# Pseudomonas putida PP_4220 (Non-ribosomal peptide synthetase domain protein, putative)

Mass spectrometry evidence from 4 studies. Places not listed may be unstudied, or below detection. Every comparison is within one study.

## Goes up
acetate vs glucose as carbon source, in Pseudomonas putida KT2440 wild-type strain cultures: 5.1x (n=3)
evolved strain LSM1 vs parental strain JE3692, both in glucose minimal medium, in cells of engineered Pseudomonas putida KT2440 strains: 64x (n=4)
24 h vs 8 h in tubes, in Pseudomonas putida KT2440 engineered strain 2595: quantified only in tube 24 h (n=3)
acetate-evolved clone vs parental strain, both grown in 100 mM acetate, in genome-reduced Pseudomonas putida KT2440 SEM1.4 cells grown on acetate minimal medium: 16x (n=4)
gacA E197K and fabB L77P double mutant vs parental strain, both grown in 100 mM acetate, in genome-reduced Pseudomonas putida KT2440 SEM1.4 cells grown on acetate minimal medium: 23x (n=4)